**Sus scrofa XP_020921798.1 (rho GDP-dissociation inhibitor 1 isoform X2)**

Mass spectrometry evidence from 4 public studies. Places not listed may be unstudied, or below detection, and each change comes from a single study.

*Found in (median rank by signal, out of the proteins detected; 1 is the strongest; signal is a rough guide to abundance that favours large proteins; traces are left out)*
- muscle satellite cells: no. 45 of 2700 (1 study)
- skeletal muscle: no. 270 of 1800 (2 studies, 200 to 340)
- skeletal muscle (thigh): no. 320 of 1700 (1 study)
- skeletal muscle (upper arm): no. 320 of 1600 (1 study)
- triceps brachii muscle: no. 270 of 950 (1 study)
- biceps femoris muscle: no. 300 of 910 (1 study)
- heart: no. 380 of 1300 (2 studies, 310 to 440)
- maxillary alveolar bone: no. 260 of 430 (1 study)
- mandibular alveolar bone: no. 270 of 400 (1 study)

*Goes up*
- skeletal muscle of domestic pigs; DMD exon 52 deletion vs wild type, younger than 1 week: 1.5× (n=4)
- skeletal muscle of domestic pigs; DMD exon 52 deletion vs wild type, 4 months old: 1.7× (n=4)
- skeletal muscle of domestic pigs; DMD exon 52 deletion vs wild type, older than 6 months: 3.6× (n=2)